# BRIX1, Brix domain-containing protein 2, Gallus gallus

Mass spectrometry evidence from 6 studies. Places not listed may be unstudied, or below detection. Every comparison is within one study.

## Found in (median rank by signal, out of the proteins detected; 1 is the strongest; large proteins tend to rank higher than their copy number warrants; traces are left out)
• chondrogenic micromass culture | no. 910 of 5900 (1 study)
• midbrain | no. 1000 of 5800 (1 study)
• bursa of Fabricius (Gallus gallus with Reticuloendotheliosis virus) | no. 2000 of 5600 (1 study)
• DT40 cells | no. 2300 of 5100 (2 studies, 880 to 3600)

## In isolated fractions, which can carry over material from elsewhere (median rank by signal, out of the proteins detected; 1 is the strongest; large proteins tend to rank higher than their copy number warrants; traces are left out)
• DT40 cells, chromatin | no. 240 of 4200 (1 study)

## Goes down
• day 6 vs day 1 of chondrogenic culture [chondrogenic micromass cultures from chicken embryonic limb bud chondroprogenitor cells]: 1.6x (n=3)

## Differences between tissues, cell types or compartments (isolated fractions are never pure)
• migrasomes (collagen) vs cell body [Gallus gallus embryo cells]: 1.4x lower (n=3)